== PDE1B (Dual specificity calcium/calmodulin-dependent 3',5'-cyclic nucleotide phosphodiesterase 1B), Homo sapiens ==

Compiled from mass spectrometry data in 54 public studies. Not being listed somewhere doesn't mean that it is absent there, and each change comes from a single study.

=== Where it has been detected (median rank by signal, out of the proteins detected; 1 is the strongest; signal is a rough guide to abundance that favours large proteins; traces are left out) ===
Purkinje cells | no. 300 of 3400 (1 study)
substantia nigra | no. 510 of 3200 (4 studies, 97 to 1200)
prefrontal cortex | no. 1100 of 5000 (2 studies, 750 to 1400)
temporal cortex | no. 1100 of 4800 (2 studies, 970 to 1200)
high-grade glioma | no. 1200 of 4600 (1 study)
dentate gyrus | no. 1200 of 4900 (1 study)
perirhinal cortex | no. 1200 of 4900 (1 study)
temporal lobe | no. 1200 of 3800 (1 study)
cerebral cortex | no. 1600 of 5500 (5 studies, 1400 to 3300)
entorhinal cortex | no. 1500 of 4800 (1 study)
parietal cortex | no. 1300 of 3700 (1 study)
premotor cortex | no. 1300 of 3700 (1 study)
frontal cortex | no. 1400 of 3900 (4 studies, 1100 to 1700)
olfactory bulb | no. 1300 of 3000 (2 studies, 790 to 1900)
CA1 region of hippocampus | no. 1800 of 5300 (1 study)
occipital cortex | no. 1600 of 3800 (1 study)
middle temporal gyrus | no. 1500 of 3200 (1 study)
sensorimotor cortex | no. 1600 of 3200 (1 study)
brain | no. 2000 of 4900 (4 studies, 910 to 3200)
motor cortex | no. 1600 of 3000 (1 study)
hippocampus | no. 2100 of 4200 (3 studies, 2100 to 2200)
cerebellum | no. 2000 of 3800 (3 studies, 1800 to 2300)
dorsolateral prefrontal cortex | no. 1800 of 2800 (1 study)
white matter | no. 2100 of 3600 (3 studies, 910 to 2800)
iPSC-derived dopaminergic neurons | no. 3600 of 8800 (1 study)
hippocampal graft (Homo sapiens with Mus musculus) | no. 3400 of 7600 (1 study)
iPSC-derived neuronal cells | no. 3400 of 7600 (1 study)
induced neurons | no. 4700 of 8700 (2 studies, 4200 to 5200)
HEK293 cells | no. 5200 of 8900 (2 studies, 4600 to 5800)
microglia | no. 5000 of 7200 (1 study)

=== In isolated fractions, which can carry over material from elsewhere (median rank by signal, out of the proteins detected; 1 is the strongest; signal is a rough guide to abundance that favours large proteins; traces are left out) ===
caudate nucleus, extracellular vesicles | no. 150 of 840 (1 study)
substantia nigra pars compacta, neuromelanin granules | no. 340 of 1200 (1 study)
frontal cortex, sarkosyl-insoluble fraction | no. 590 of 2100 (1 study)
angular gyrus, Sarkosyl-soluble fraction | no. 840 of 4000 (1 study)
angular gyrus, sarkosyl-insoluble fraction | no. 1300 of 7500 (1 study)
brain white matter, myelin | no. 1200 of 4600 (1 study)

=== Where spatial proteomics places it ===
endoplasmic reticulum (UniProt gives cytoplasm and cytosol) | iNeurons

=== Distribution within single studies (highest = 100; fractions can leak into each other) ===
Kasumi-10 cells 100, TMD5 cells 69, MHH-CALL-4 cells 66, Kasumi-9 cells 29, down to KARPAS-45 cells 9

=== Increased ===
day 25 vs day 0 of differentiation [human cerebral organoids derived from stem cells]: 1.6-fold (n=4)
day 43 vs day 0 of differentiation [human cerebral organoids derived from stem cells]: 2.1-fold (n=4)
day 70 vs day 0 of differentiation [human cerebral organoids derived from stem cells]: 2.7-fold (n=4)
day 120 vs day 0 of differentiation [human cerebral organoids derived from stem cells]: 2.8-fold (n=4)
rosiglitazone vs solvent control [adipocytes differentiated in culture from stromal vascular fraction cells of human subcutaneous adipose tissue]: 7.8-fold (n=7)
day 7 of neuronal induction vs undifferentiated iPSCs [human iPSC-derived cells carrying doxycycline-inducible NGN2, cultured feeder-free]: 12-fold (n=3)
day 14 of neuronal induction vs undifferentiated iPSCs [human iPSC-derived cells carrying doxycycline-inducible NGN2, cultured feeder-free]: 14-fold (n=3)
LPS (24 h) vs unstimulated [human iPSC-derived macrophages (KOLF2 line) differentiated in culture]: 2.3-fold (n=3)
rosiglitazone vs DMSO (4 days) [in vitro differentiated human SGBS adipocytes]: 2.9-fold (n=4)
10 µM TBBPA vs DMSO (4 days) [in vitro differentiated human SGBS adipocytes]: 1.7-fold (n=4)
10 µM TBBPS vs DMSO (4 days) [in vitro differentiated human SGBS adipocytes]: 2-fold (n=4)
10 µM TCBPS vs DMSO (4 days) [in vitro differentiated human SGBS adipocytes]: 1.8-fold (n=4); this study has 4 more such comparisons
40 nM bis-HTE-dd-cGAMP for 18 h vs untreated [human THP-1 monocytic cells]: 1.6-fold (n=4)

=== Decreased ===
c9+FTLD-TDP vs healthy control [brain tissue from human donors]: 2.3-fold (n=10)
development group (neonates and infants) vs children and adults [brain microvessels isolated from post-mortem human cortex]: 3.5-fold (n=10)
Alzheimer's disease (Braak 4-6) vs non-demented controls (Braak 0-3) [frontal cortex tissue homogenates from human donors]: 1.5-fold (n=30)
cerebral amyloid angiopathy vs non-demented controls (Braak 0-3) [frontal cortex tissue homogenates from human donors]: 2.9-fold (n=5)
squamous cell carcinoma vs adenocarcinoma [early-stage non-small cell lung cancer tumours]: 1.3-fold (n=32)
large cell neuroendocrine carcinoma vs adenocarcinoma [early-stage non-small cell lung cancer tumours]: 1.4-fold (n=10)

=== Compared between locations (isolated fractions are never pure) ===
isolated cerebral vessels vs bulk cortical tissue [cortical brain tissue of healthy adult humans]: 2.5-fold lower (n=4)